**EMIHUDRAFT_437431 – Uncharacterized protein in Emiliania huxleyi**

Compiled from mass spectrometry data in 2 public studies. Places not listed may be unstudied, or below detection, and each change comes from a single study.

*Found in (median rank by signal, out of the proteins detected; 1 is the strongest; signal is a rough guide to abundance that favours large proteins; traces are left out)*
- cultured cells [#1300 of 2300 (2 studies, 510 to 2100)]

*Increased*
- Emiliania huxleyi cultures | 100 nM HHQ vs DMSO control | 6.4× (n=4)
- axenic Emiliania huxleyi CCMP2090 cultures | 10 ng/ml HHQ vs DMSO vehicle control | 2.4× (n=4)
- axenic Emiliania huxleyi CCMP2090 cultures | 100 ng/ml HHQ vs DMSO vehicle control | 6.2× (n=4)